## Proteins in an extracellular vesicle-enriched fraction from post-mortem human hippocampus of control subjects [1-289 of 868]

Hippocampal grey matter was dissected at autopsy from people without psychiatric or neurological diagnoses, and tissue from five subjects was pooled into each replicate. Vesicles were enriched from a detergent-free homogenate by acetone precipitation, which keeps the hydrophobic vesicle fraction in the supernatant. Since the source is whole tissue, abundant cellular proteins accompany genuine vesicle cargo.

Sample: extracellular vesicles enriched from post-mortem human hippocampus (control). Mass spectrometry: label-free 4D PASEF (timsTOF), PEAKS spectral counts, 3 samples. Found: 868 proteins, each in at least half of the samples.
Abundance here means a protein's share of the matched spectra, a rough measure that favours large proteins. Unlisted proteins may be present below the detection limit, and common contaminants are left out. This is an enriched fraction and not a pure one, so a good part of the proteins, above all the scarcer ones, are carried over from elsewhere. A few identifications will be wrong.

• MBP; 5.6%
• MAP2; 3.7%, annotated in: cytoplasm and cytoskeleton
• TUBB2A; 2.3%, annotated in: cytoplasm and cytoskeleton
• TUBB4B; 2.3%, annotated in: cytoplasm and cytoskeleton
• MAP1B; 2.3%, annotated in: cytoplasm and cytoskeleton
• TUBB4A; 2.2%, annotated in: cytoplasm and cytoskeleton
• TUBA1B; 2.1%, annotated in: cytoplasm and cytoskeleton
• TUBA1A; 2.1%, annotated in: cytoplasm and cytoskeleton
• TUBB; 2.1%, annotated in: cytoplasm and cytoskeleton
• GFAP; 1.9%, annotated in: cytoplasm
• MAP1A; 1.9%
• TUBA1C; 1.9%, annotated in: cytoplasm and cytoskeleton
• DPYSL2; 1.8%
• MAPT; 1.5%
• SYN1; 1.5%, annotated in: synapse and Golgi
• TUBA4A; 1.4%, annotated in: cytoplasm and cytoskeleton
• TUBB3; 1.4%, annotated in: cytoplasm and cytoskeleton
• TUBB6; 1.4%, annotated in: cytoplasm and cytoskeleton
• ACTB; 1.2%, annotated in: cytoplasm and cytoskeleton
• RTN4; 1.1%, annotated in: endoplasmic reticulum and cell membrane
• ACTG1; 1.1%, annotated in: cytoplasm and cytoskeleton
• V-SNARE coiled-coil homology domain-containing protein (L7N2F9); 0.96%
• VAMP2; 0.96%
• CKB; 0.83%, annotated in: cytoplasm and cytosol
• NEFL; 0.81%, annotated in: cell projection and axon
• SNAP91; 0.79%
• TUBA8; 0.74%
• MAP4; 0.73%
• NCAM1; 0.68%
• NEFM; 0.65%
• SYN2; 0.62%, annotated in: synapse
• ANK2; 0.61%
• AHNAK; 0.61%, annotated in: nucleus
• MAP6; 0.5%, annotated in: cytoplasm and cytoskeleton
• SYNPO; 0.48%, annotated in: cytoplasm and cytoskeleton
• BSN; 0.41%, annotated in: cytoplasm and presynaptic active zone
• SPTAN1; 0.4%, annotated in: cytoplasm and cytoskeleton
• EPB41L3; 0.38%, annotated in: cytoplasm and cytoskeleton
• DBN1; 0.35%
• SNCG; 0.34%, annotated in: cytoplasm and perinuclear region
• AQP4; 0.33%
• SNCA; 0.32%
• VAMP3; 0.32%, annotated in: early endosome membrane and recycling endosome membrane
• NRGN; 0.32%
• INA; 0.31%
• HBD; 0.31%
• ADIRF; 0.3%, annotated in: nucleus
• EPN1; 0.3%, annotated in: cytoplasm and cell membrane
• TPPP; 0.29%, annotated in: Golgi and cytoplasm
• PLEC; 0.29%, annotated in: cytoplasm and cytoskeleton
• SNAP25; 0.29%, annotated in: cytoplasm and perinuclear region
• SLC1A2; 0.29%
• SNCB; 0.28%, annotated in: cytoplasm
• AMPH; 0.28%, annotated in: cytoplasmic vesicle and secretory vesicle
• SYNJ1; 0.28%
• SPTBN1; 0.28%, annotated in: cytoplasm and cytoskeleton
• AAK1; 0.27%, annotated in: cell membrane and membrane
• AHCYL1; 0.27%, annotated in: endoplasmic reticulum and cytoplasm
• PPP3CA; 0.25%, annotated in: cytoplasm and cell membrane
• ADD2; 0.24%, annotated in: cytoplasm and cytoskeleton
• GJA1; 0.24%, annotated in: cell membrane and cell junction
• PALM; 0.23%, annotated in: cell membrane and cell projection
• RTN1; 0.23%, annotated in: endoplasmic reticulum and Golgi
• CFL1; 0.23%, annotated in: nucleus and cytoplasm
• WASF1; 0.22%, annotated in: cytoplasm and cytoskeleton
• GAPDH; 0.22%, annotated in: cytoplasm and cytosol
• TMSB4X; 0.22%, annotated in: cytoplasm and cytoskeleton
• DPYSL3; 0.22%, annotated in: cytoplasm and cell projection
• CHGB; 0.21%, annotated in: secreted
• VIM; 0.21%, annotated in: cytoplasm and cytoskeleton
• DMTN; 0.2%, annotated in: cytoplasm and cytosol
• BASP1; 0.2%, annotated in: cell membrane and cell projection
• AKAP12; 0.19%, annotated in: cytoplasm and cell cortex
• ENO1; 0.19%, annotated in: cytoplasm and cell membrane
• TSC22D1; 0.18%, annotated in: cytoplasm and nucleus
• WIPF3; 0.18%
• MARCKS; 0.18%, annotated in: cell membrane and cytoplasm
• ADD1; 0.18%, annotated in: cytoplasm and cytoskeleton
• SCAMP1; 0.18%, annotated in: Golgi and recycling endosome membrane
• HSPA8; 0.18%, annotated in: cytoplasm and melanosome
• DNAJC6; 0.17%, annotated in: cytoplasmic vesicle and clathrin-coated vesicle
• CRMP1; 0.17%
• UBQLN1; 0.17%, annotated in: cytoplasm and nucleus
• WBP2; 0.17%
• CALM1; 0.17%, annotated in: cytoplasm and cytoskeleton
• CALM3; 0.17%, annotated in: cytoplasm and cytoskeleton
• CALM2; 0.17%, annotated in: cytoplasm and cytoskeleton
• RTN3; 0.17%, annotated in: endoplasmic reticulum and Golgi
• UBQLN2; 0.16%, annotated in: cytoplasm and nucleus
• PPIA; 0.16%, annotated in: cytoplasm and secreted
• DNM1; 0.15%
• SYNGAP1; 0.15%
• YWHAZ; 0.15%, annotated in: cytoplasm and melanosome
• ADD3; 0.15%, annotated in: cytoplasm and cytoskeleton
• EEF1A1; 0.15%, annotated in: cytoplasm and nucleus
• BIN1; 0.15%, annotated in: nucleus and cytoplasm
• ATP5F1A; 0.15%, annotated in: mitochondrion and cell membrane
• AHNAK2; 0.15%, annotated in: nucleus
• DNAJC5; 0.15%, annotated in: cytoplasm and cytosol
• UCHL1; 0.15%, annotated in: cytoplasm and endoplasmic reticulum
• CARMIL2; 0.14%, annotated in: cytoplasm and cytoskeleton
• ATP8A1; 0.14%, annotated in: cytoplasmic vesicle and secretory vesicle
• BAIAP2; 0.14%, annotated in: cytoplasm and membrane
• VGF; 0.14%, annotated in: secreted and cytoplasmic vesicle
• Proline-rich transmembrane protein 2 (A0A0G2JLL6); 0.14%
• PRRT2; 0.14%
• ALB; 0.14%, annotated in: secreted
• PCLO; 0.13%, annotated in: presynaptic active zone
• CTNND2; 0.13%, annotated in: nucleus and cell junction
• ENO2; 0.13%, annotated in: cytoplasm and cell membrane
• SYNPR; 0.12%, annotated in: cytoplasmic vesicle and secretory vesicle
• EEF1A2; 0.12%, annotated in: endoplasmic reticulum
• CRYM; 0.12%, annotated in: cytoplasm
• ATP5F1B; 0.12%, annotated in: mitochondrion
• GNG2; 0.12%
• EPB41L1; 0.12%, annotated in: cytoplasm and cytoskeleton
• TFG; 0.12%, annotated in: endoplasmic reticulum
• ALDOA; 0.12%, annotated in: cytoplasm and myofibril
• YWHAB; 0.11%, annotated in: cytoplasm and melanosome
• TPPP3; 0.11%, annotated in: cytoplasm and cytoskeleton
• ALDOC; 0.11%
• PRRT1; 0.11%, annotated in: cell membrane and synapse
• TPI1; 0.11%, annotated in: cytoplasm
• PCSK1N; 0.11%, annotated in: secreted and Golgi
• SGIP1; 0.11%, annotated in: membrane and clathrin-coated pit
• PLP1; 0.11%, annotated in: cell membrane and myelin membrane
• CNP; 0.11%, annotated in: membrane and melanosome
• DCTN2; 0.1%, annotated in: cytoplasm and cytoskeleton
• VAMP1; 0.1%
• H1-4; 0.1%, annotated in: nucleus and chromosome
• SIRPA; 0.1%, annotated in: membrane
• PEBP1; 0.1%, annotated in: cytoplasm
• EPB41L2; 0.1%
• H1-2; 0.1%, annotated in: nucleus and chromosome
• ATP6V1G2; 0.1%, annotated in: melanosome and cytoplasmic vesicle
• DPYSL4; 0.099%, annotated in: cytoplasm
• ST13; 0.099%, annotated in: cytoplasm
• ATP5PF; 0.098%, annotated in: mitochondrion
• NECAP1; 0.098%
• SLC1A4; 0.098%, annotated in: membrane and melanosome
• BCAN; 0.097%, annotated in: secreted and extracellular space
• DNM1L; 0.095%, annotated in: cytoplasm and cytosol
• SCG2; 0.091%, annotated in: secreted
• PLIN3; 0.091%, annotated in: lipid droplet and endosome membrane
• YWHAE; 0.089%, annotated in: nucleus and cytoplasm
• TMSB10; 0.089%, annotated in: cytoplasm and cytoskeleton
• HEPACAM; 0.088%, annotated in: cytoplasm and cell membrane
• BCAS1; 0.088%
• CXADR; 0.088%, annotated in: cell membrane and basolateral cell membrane
• CYCS; 0.087%
• PGAM1; 0.087%
• CTTN; 0.085%, annotated in: cytoplasm and cytoskeleton
• OXR1; 0.085%, annotated in: mitochondrion
• PKM; 0.083%, annotated in: cytoplasm and nucleus
• ATP6V1B2; 0.083%, annotated in: apical cell membrane and melanosome
• ENSA; 0.082%
• ARPP19; 0.081%
• ATP2B2; 0.08%, annotated in: cell membrane and synapse
• EPS15L1; 0.077%
• MDH2; 0.077%, annotated in: mitochondrion
• COX7C; 0.077%, annotated in: mitochondrion
• TPD52; 0.076%
• CACNG8; 0.076%
• SLC17A7; 0.076%, annotated in: cytoplasmic vesicle and secretory vesicle
• YWHAG; 0.075%, annotated in: cytoplasm and cytosol
• PABPC1; 0.074%
• KRT8; 0.074%, annotated in: cytoplasm and nucleus
• SDCBP; 0.074%
• CRIP2; 0.073%
• ABI1; 0.073%
• DYNC1I1; 0.073%, annotated in: cytoplasm and chromosome
• VCAN; 0.072%, annotated in: secreted and extracellular space
• GPRIN1; 0.072%, annotated in: cell membrane and cell projection
• UBQLN4; 0.071%, annotated in: nucleus and cytoplasm
• SYNGR3; 0.071%, annotated in: cytoplasmic vesicle and secretory vesicle
• DCTN1; 0.07%
• HSPB1; 0.07%
• PPP1R9B; 0.07%, annotated in: cytoplasm and cytoskeleton
• SLC6A17; 0.069%, annotated in: cytoplasmic vesicle and secretory vesicle
• ATP2B4; 0.069%
• HSPD1; 0.069%, annotated in: mitochondrion
• MYL12A; 0.069%
• MYL12B; 0.069%
• CDC42SE2; 0.069%
• UBAP2L; 0.068%
• PPP3CB; 0.068%, annotated in: cytoplasm
• RPLP2; 0.067%
• AGFG1; 0.067%, annotated in: nucleus and cytoplasmic vesicle
• SYNGR1; 0.066%, annotated in: cytoplasmic vesicle and secretory vesicle
• TMOD2; 0.066%, annotated in: cytoplasm and cytoskeleton
• H4C1; 0.065%, annotated in: nucleus and chromosome
• MDH1; 0.065%, annotated in: cytoplasm and cytosol
• CD44; 0.065%
• ANK3; 0.064%, annotated in: cytoplasm and cytoskeleton
• CAMKV; 0.064%, annotated in: cell membrane and cytoplasmic vesicle membrane
• SHANK3; 0.063%
• PCDH1; 0.063%, annotated in: cell junction and cell membrane
• ABLIM1; 0.063%
• APOA2; 0.062%
• HSP90AB1; 0.062%, annotated in: cytoplasm and melanosome
• HSP90AA1; 0.062%, annotated in: nucleus and cytoplasm
• TCP1; 0.061%, annotated in: cytoplasm and cytosol
• NPY; 0.061%, annotated in: secreted and cytoplasmic vesicle
• LDHB; 0.061%, annotated in: cytoplasm and mitochondrion
• TOLLIP; 0.061%, annotated in: cytoplasm and endosome
• GAP43; 0.061%, detected in 2 of 3, annotated in: cell membrane and cell projection
• EZR; 0.06%, annotated in: apical cell membrane and cell projection
• CRTC1; 0.06%, annotated in: cytoplasm and nucleus
• SLC1A3; 0.06%
• CNN3; 0.06%
• ATP2B1; 0.06%, annotated in: cell membrane and basolateral cell membrane
• AK1; 0.059%, annotated in: cytoplasm
• NUMBL; 0.059%
• YWHAH; 0.058%
• BSCL2; 0.058%
• PACSIN1; 0.058%
• NAP1L4; 0.058%
• CCK; 0.057%, annotated in: secreted
• NEBL; 0.057%, annotated in: cytoplasm
• RAD23B; 0.056%, annotated in: nucleus and cytoplasm
• SYP; 0.056%, annotated in: cytoplasmic vesicle and secretory vesicle
• HSPA2; 0.056%, detected in 2 of 3, annotated in: cytoplasm and cytoskeleton
• MT-ATP8; 0.055%, annotated in: mitochondrion
• CAPNS1; 0.054%
• CSRP1; 0.054%, annotated in: nucleus
• SCAMP3; 0.053%, annotated in: membrane
• CPLX2; 0.053%, annotated in: cytoplasm and cytosol
• PEA15; 0.053%, annotated in: cytoplasm
• STIP1; 0.053%, annotated in: cytoplasm and nucleus
• MINK1; 0.053%, annotated in: cytoplasm and postsynaptic density
• SEPTIN5; 0.053%, annotated in: cytoplasm and cytoskeleton
• UBA1; 0.053%, annotated in: cytoplasm and mitochondrion
• CDV3; 0.052%
• LASP1; 0.052%, annotated in: cytoplasm and cell cortex
• PLPPR4; 0.052%
• CAMK2B; 0.052%, annotated in: cytoplasm and cytoskeleton
• CHCHD2; 0.052%, annotated in: nucleus and mitochondrion
• STXBP1; 0.052%
• TNR; 0.051%, annotated in: secreted and extracellular space
• NEFH; 0.051%, annotated in: cytoplasm and cytoskeleton
• AP3D1; 0.051%
• HNRNPC; 0.051%
• YWHAQ; 0.05%, annotated in: cytoplasm
• PRDX5; 0.05%, annotated in: mitochondrion and cytoplasm
• CAP2; 0.05%, annotated in: cell membrane
• CASKIN1; 0.049%, annotated in: cytoplasm
• COX8A; 0.049%, annotated in: mitochondrion
• ATP5PD; 0.049%, annotated in: mitochondrion
• PICALM; 0.049%
• PRDX1; 0.048%
• PDYN; 0.048%
• SLC6A1; 0.048%
• GPI; 0.047%, annotated in: cytoplasm and secreted
• CFL2; 0.047%, annotated in: nucleus and cytoplasm
• NSF; 0.047%
• JPT1; 0.047%, annotated in: nucleus and cytoplasm
• TRIM2; 0.047%, annotated in: cytoplasm
• NDUFS4; 0.047%, annotated in: mitochondrion
• KIF21A; 0.047%
• CD99L2; 0.047%, annotated in: cell membrane and cell junction
• GORASP2; 0.047%, detected in 2 of 3, annotated in: Golgi and endoplasmic reticulum
• ATP1A3; 0.047%
• Sodium/potassium-transporting ATPase subunit alpha (A0A2R8YEY8); 0.047%
• DTNA; 0.047%
• DYNLRB1; 0.047%
• WNK2; 0.047%
• DLGAP3; 0.047%, annotated in: cell membrane and postsynaptic density
• PPP1R1B; 0.046%
• STMN1; 0.046%, annotated in: cytoplasm and cytoskeleton
• HCN1; 0.046%, annotated in: cell membrane
• ATP2B3; 0.046%, annotated in: cell membrane and presynaptic cell membrane
• COX6A1; 0.046%, annotated in: mitochondrion
• PSAP; 0.045%, annotated in: lysosome and secreted
• AKAP13; 0.045%, annotated in: cytoplasm and cytosol
• MAG; 0.044%, annotated in: cell membrane and membrane raft
• ATP1A1; 0.044%, annotated in: cell membrane and basolateral cell membrane
• POLR2M; 0.043%, detected in 2 of 3
• CST3; 0.043%, annotated in: secreted
• ITSN1; 0.042%
• DBI; 0.042%, annotated in: endoplasmic reticulum and Golgi
• AARS1; 0.042%, annotated in: cytoplasm and nucleus
• DCLK1; 0.042%
• HNRNPA2B1; 0.042%, annotated in: nucleus and nucleoplasm
• HNRNPDL; 0.042%, annotated in: nucleus and cytoplasm
• CAMK2A; 0.042%
• CTNNB1; 0.042%
• USP5; 0.042%, annotated in: cytoplasm and stress granule
• CDC42EP4; 0.041%, annotated in: endomembrane system and cytoplasm
• PRR36; 0.041%

Myelin basic protein, MAP2 and tubulins dominate the top, and the astrocyte proteins GFAP and aquaporin-4 rank prominently alongside neuronal and synaptic proteins such as synapsins, bassoon and neurofilaments. The vesicle marker CD9 ranks far down, so abundant tissue proteins dominate the fraction.